**Protein composition of cultured Frankia alni ACN14a cells (rows 1–233 of 2098)**

Frankia alni is a filamentous, nitrogen-fixing actinobacterium that forms root nodules on alder trees. These cells were grown in culture for a study of the bacterial proteins involved in its molecular dialogue with the host plant. The specific culture conditions of the individual samples were not identified, so the list combines them.

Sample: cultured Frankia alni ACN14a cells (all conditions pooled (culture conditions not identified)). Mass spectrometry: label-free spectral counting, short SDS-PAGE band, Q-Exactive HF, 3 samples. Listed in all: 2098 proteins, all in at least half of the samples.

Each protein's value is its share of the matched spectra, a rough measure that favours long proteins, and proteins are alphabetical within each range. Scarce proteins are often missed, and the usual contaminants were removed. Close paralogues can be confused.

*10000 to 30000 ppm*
groEL4 (Chaperonin GroEL 4)
tuf (Elongation factor Tu)

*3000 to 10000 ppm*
acnA (Aconitate hydratase A)
acs (Acetate--CoA ligase)
atpA (ATP synthase subunit alpha)
atpD (ATP synthase subunit beta)
dnaK (Chaperone protein DnaK)
FRAAL0302 (Anti-oxydant protein, AhpC/TSA family)
FRAAL0725 (Branched-chain amino acid ABC transporter)
FRAAL1858 (Aminopeptidase N)
FRAAL4243 (Stress-inducible protein putative adenine nucleotide-binding domain)
fusA (Elongation factor G)
gapA (Glyceraldehyde-3-phosphate dehydrogenase A)
glnA (Glutamine synthetase)
groEL1 (Chaperonin GroEL 1)
gyrA (DNA gyrase subunit A)
Hsp18 (Molecular chaperone Hsp18 (Small heat shock protein))
icd (Isocitrate dehydrogenase)
ilvC (Ketol-acid reductoisomerase (NADP(+)))
katA (Catalase)
metK (S-adenosylmethionine synthase)
pckG (Phosphoenolpyruvate carboxykinase [GTP])
pnp (Polyribonucleotide nucleotidyltransferase)
rpoB (DNA-directed RNA polymerase subunit beta)
rpoC (DNA-directed RNA polymerase subunit beta')
rpsA (Small ribosomal subunit protein bS1)
rpsB (Small ribosomal subunit protein uS2)
sdhA (succinate dehydrogenase)
sucB (Dihydrolipoamide acetyltransferase component of pyruvate dehydrogenase complex)
sucC (Succinate--CoA ligase)

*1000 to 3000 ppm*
aceE (Pyruvate dehydrogenase E1 component)
ahcY (Adenosylhomocysteinase)
alaS (Alanine--tRNA ligase)
alc (Probable allantoicase)
arc (Proteasome-associated ATPase)
argG (Argininosuccinate synthase)
argS (Arginine--tRNA ligase)
aspS (Aspartate--tRNA(Asp/Asn) ligase)
atoB (Probable acetyl-CoA acetyltransferase)
atpF (ATP synthase subunit b)
atpG (ATP synthase gamma chain)
atpH (ATP synthase subunit delta)
btuE (Glutathione peroxidase)
carB (Carbamoyl phosphate synthase large chain)
clpP (ATP-dependent Clp protease proteolytic subunit)
cspA (Major cold shock protein, ssDNA-binding property)
cspD (Cold-shock protein nucleic acid-binding domain)
cyoA (Cytochrome c oxidase subunit 2)
dapD (2,3,4,5-tetrahydropyridine-2-carboxylate N-succinyltransferase)
eno (Enolase)
ettA (Energy-dependent translational throttle protein EttA)
fadA (3-ketoacyl-CoA thiolase (Thiolase I, acetyl-CoA transferase))
fbaA (Fructose-bisphosphate aldolase)
ffh (Signal recognition particle protein)
fixA (Electron transfer flavoprotein subunit beta)
fkpA (Peptidyl-prolyl cis-trans isomerase)
folD2 (Bifunctional protein FolD 2)
FRAAL0094 (Serine protease, heat shock protein)
FRAAL0109 (Putative citrate synthase 2)
FRAAL0248 (Helicase)
FRAAL0279 (Small RNA 2'-O-methyltransferase)
FRAAL0280 (Serine/threonine protein phosphatase)
FRAAL0300 (S-adenosylmethionine transferase)
FRAAL0315 (Aldehyde dehydrogenase)
FRAAL0378 (Acyl-CoA dehydrogenase)
FRAAL0379 (Acyl-CoA dehydrogenase)
FRAAL0382 (Formyl-CoA transferase)
FRAAL0440 (Dehydrogenase)
FRAAL0512 (Band 7 domain-containing protein)
FRAAL0521 (Membrane protein (Partial) putative signaling pathway G-protein coupled receptor protein)
FRAAL0601 (CHAD domain-containing protein)
FRAAL0606 (Tellurium resistance protein)
FRAAL0680 (Pyruvate carboxylase)
FRAAL0943 (Sulfurtransferase)
FRAAL0954 (Oxidoreductase)
FRAAL0957 (ATPase involved in DNA repair)
FRAAL1050 (Oxidoreductase,beta-subunit)
FRAAL1051 (Oxidoreductase,alpha subunit)
FRAAL1240 (Uncharacterized protein)
FRAAL1482 (Leu/Ile/Val/Thr-binding protein putative signal peptide)
FRAAL1556 (ABC transporter, substrate-binding protein)
FRAAL1586 (Nitroreductase domain-containing protein)
FRAAL1641 (Enoyl-CoA hydratase/isomerase)
FRAAL1683 (Zinc-binding oxidoreductase)
FRAAL1805 (Carnitine O-acetyltransferase)
FRAAL1901 (Glycosyl transferase)
FRAAL1923 (Ribonuclease E)
FRAAL1950 (O-succinylbenzoate--CoA ligase (OSB-CoA synthetase) (O-succinylbenzoyl-CoA synthetase))
FRAAL1993 (Tyrosine specific protein phosphatase)
FRAAL2096 (Fatty acid oxidation complex alpha-subunit)
FRAAL2131 (Elongation factor G)
FRAAL2159 (Probable transcriptional regulatory protein)
FRAAL2174 (Transcriptional regulator)
FRAAL2211 (Uncharacterized protein)
FRAAL2217 (PLL-like beta propeller domain-containing protein)
FRAAL2221 (Bifunctional protein (Ribonuclease H/phosphoglycerate mutase))
FRAAL2452 (Oxidoreductase)
FRAAL2455 (EF-hand domain-containing protein)
FRAAL2794 (N-acetylmuramoyl-L-alanine amidase (Cell wall hydrolase) (Autolysin))
FRAAL2849 (Adrenodoxin reductase)
FRAAL2956 (Aldo-keto reductase)
FRAAL3131 (Amidohydrolase-related domain-containing protein)
FRAAL3402 (Dioxygenase hydroxylase component alpha subunit)
FRAAL3470 (Phosphoketolase)
FRAAL3518 (3-hydroxyacyl-CoA dehydrogenase type II (Short-chain type dehydrogenase/reductase))
FRAAL3527 (Branched-chain amino acid ABC transporter, amino acid-binding protein)
FRAAL3532 (Amino acid ABC transporter)
FRAAL3579 (FMN-dependent alpha-hydroxy acid dehydrogenase)
FRAAL3642 (3-ketoacyl-acyl carrier protein oxidoreductase (Partial match))
FRAAL3762 (Sugar transport protein (ABC superfamily, atp_bind) (N-terminal) putative phenotypic repressor of mal operon (C-terminal))
FRAAL3799 (Enoyl-CoA hydratase)
FRAAL3973 (Probable acetyl-CoA acetyltransferase)
FRAAL4035 (Methyltransferase)
FRAAL4107 (Zinc metalloendopeptidase)
FRAAL4283 (3'-phosphate/5'-hydroxy nucleic acid ligase)
FRAAL4370 (Acetyltransferase)
FRAAL4528 (Enzyme putative FAD/NAD(P)-binding domain)
FRAAL4619 (Transcriptional regulatory protein PdtaR)
FRAAL4634 (Halogenase)
FRAAL4656 (Glutathionylspermidine synthase pre-ATP-grasp-like domain-containing protein)
FRAAL4774 (N5,N10-methylenetetrahydromethanopterin reductase-related protein)
FRAAL4824 (Hydroxylase)
FRAAL4961 (Tellurium resistance protein)
FRAAL5130 (Potassium channel beta chain)
FRAAL5173 (Oxidoreductase)
FRAAL5240 (Transcriptional regulator (DNA-binding protein))
FRAAL5341 (Oxidoreductase)
FRAAL5690 (Lysyl tRNA synthetase-like protein)
FRAAL5714 (Glutamate binding protein of ABC transporter system)
FRAAL5770 (Conserved membrane protein)
FRAAL5839 (Uncharacterized protein)
FRAAL5877 (Electron transfer flavoprotein alpha-subunit (Alpha-ETF) (Electron transfer flavoprotein large subunit) (ETFLS))
FRAAL5893 (Uncharacterized protein)
FRAAL5903 (Thioredoxin)
FRAAL6041 (Uncharacterized protein)
FRAAL6074 (Transport associated protein)
FRAAL6249 (Polysaccharide chain length determinant N-terminal domain-containing protein)
FRAAL6455 (Circadian input-output histidine kinase CikA)
FRAAL6506 (Nucleotide-binding protein)
FRAAL6520 (FHA domain-containing protein)
FRAAL6556 (CRP-like cAMP-activated global transcriptional regulator)
FRAAL6574 (Anti-sigma factor antagonist)
FRAAL6583 (Two-component system response regulator)
FRAAL6636 (4Fe-4S ferredoxin-type domain-containing protein)
FRAAL6767 (Uncharacterized protein)
FRAAL6787 (Coenzyme Q-binding protein COQ10 START domain-containing protein)
FRAAL6860 (1L-myo-inositol-1-phosphate synthase)
ftsY (Signal recognition particle receptor FtsY)
fumC (Fumarate hydratase class II)
galU (UTP--glucose-1-phosphate uridylyltransferase)
gatB (Aspartyl/glutamyl-tRNA(Asn/Gln) amidotransferase subunit B)
gcvT (Aminomethyltransferase)
gltA (Citrate synthase)
glyQS (Multifunctional fusion protein)
gnd (6-phosphogluconate dehydrogenase)
gpmA (2,3-bisphosphoglycerate-dependent phosphoglycerate mutase)
groS (Co-chaperonin GroES)
guaA (GMP synthase [glutamine-hydrolyzing])
gyrB (DNA gyrase subunit B)
hemD (Uroporphyrin-III C-methyltransferase)
hpf (Ribosome hibernation promoting factor)
htpG (Chaperone protein HtpG)
ilvD (Dihydroxy-acid dehydratase)
ilvE (Branched-chain-amino-acid aminotransferase)
infB (Translation initiation factor IF-2)
infC (Translation initiation factor IF-3)
leuS (Leucine--tRNA ligase)
lpd (Dihydrolipoyl dehydrogenase)
lpdA (Dihydrolipoyl dehydrogenase)
mdh (Malate dehydrogenase)
metG (methionine--tRNA ligase)
moeB (Probable adenylyltransferase/sulfurtransferase MoeZ)
mutA (methylmalonyl-CoA mutase)
ndk (Nucleoside diphosphate kinase)
nuoD (NADH-quinone oxidoreductase subunit D)
nuoG (NADH-quinone oxidoreductase)
nusG (Transcription termination/antitermination protein NusG)
pafA (Pup--protein ligase)
pcc (Propionyl-CoA carboxylase beta chain (PCCase) (Propanoyl-CoA:carbon dioxide ligase))
pepA (Probable cytosol aminopeptidase)
pgcM (Beta-phosphoglucomutase)
pgi (Glucose-6-phosphate isomerase)
pgk (Phosphoglycerate kinase)
pgm (Phosphoglucomutase)
pheT (Phenylalanine--tRNA ligase beta subunit)
prcA (Proteasome subunit alpha)
prcB (Proteasome subunit beta)
proS (Proline--tRNA ligase)
purA (Adenylosuccinate synthetase)
purH (Bifunctional purine biosynthesis protein PurH)
purL (Phosphoribosylformylglycinamidine synthase subunit PurL)
pykA (Pyruvate kinase)
Q0RHP6 (Superoxide dismutase)
qcrA (Cytochrome bc1 complex Rieske iron-sulfur subunit)
qcrB (Cytochrome bc1 complex cytochrome b subunit)
rho (Transcription termination factor Rho)
rnj (Ribonuclease J)
rplA (Large ribosomal subunit protein uL1)
rplB (Large ribosomal subunit protein uL2)
rplC (Large ribosomal subunit protein uL3)
rplD (Large ribosomal subunit protein uL4)
rplE (Large ribosomal subunit protein uL5)
rplF (Large ribosomal subunit protein uL6)
rplO (Large ribosomal subunit protein uL15)
rplQ (Large ribosomal subunit protein bL17)
rplS (Large ribosomal subunit protein bL19)
rplT (Large ribosomal subunit protein bL20)
rplY (Large ribosomal subunit protein bL25)
rpoA (DNA-directed RNA polymerase subunit alpha)
rpsC (Small ribosomal subunit protein uS3)
rpsD (Small ribosomal subunit protein uS4)
rpsE (Small ribosomal subunit protein uS5)
rpsG (Small ribosomal subunit protein uS7)
rpsI (Small ribosomal subunit protein uS9)
rpsJ (Small ribosomal subunit protein uS10)
rpsK (Small ribosomal subunit protein uS11)
rpsM (Small ribosomal subunit protein uS13)
rpsP (Small ribosomal subunit protein bS16)
rpsQ (Small ribosomal subunit protein uS17)
secA (Protein translocase subunit SecA)
serA (D-3-phosphoglycerate dehydrogenase)
sucA (2-oxoglutarate dehydrogenase, E1 component (SucA))
sucD (Succinate--CoA ligase)
tal (Transaldolase)
terA (Tellurium resistance protein terA (Partial))
thrS (Threonine--tRNA ligase)
tig (Trigger factor)
tktB (Transketolase (TK))
topA (DNA topoisomerase 1)
tpiA (Triosephosphate isomerase)
tsf (Elongation factor Ts)
valS (Valine--tRNA ligase)
zwf (Glucose-6-phosphate 1-dehydrogenase)

Chaperones lead the list: two GroEL paralogues, the small heat shock protein Hsp18 and DnaK sit alongside elongation factors Tu and G. Many TCA-cycle enzymes rank highly, including aconitase, isocitrate dehydrogenase, succinate dehydrogenase, malate dehydrogenase and parts of the 2-oxoglutarate and pyruvate dehydrogenase complexes. Acetate–CoA ligase and GTP-dependent phosphoenolpyruvate carboxykinase are also among the most abundant proteins, which fits growth on organic acids with gluconeogenesis, though the culture conditions are not identified.